# GIT2 Uncharacterized protein in Gallus gallus

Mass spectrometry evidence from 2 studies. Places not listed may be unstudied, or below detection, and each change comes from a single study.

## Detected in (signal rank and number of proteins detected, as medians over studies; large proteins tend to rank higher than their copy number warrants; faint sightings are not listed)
bursa of Fabricius (Gallus gallus with Reticuloendotheliosis virus) | rank 1200 of 5600 (1 study)
chondrogenic micromass culture | rank 2700 of 5900 (1 study)

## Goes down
chondrogenic micromass cultures from chicken embryonic limb bud chondroprogenitor cells | day 15 vs day 1 of chondrogenic culture | 1.9x (n=3)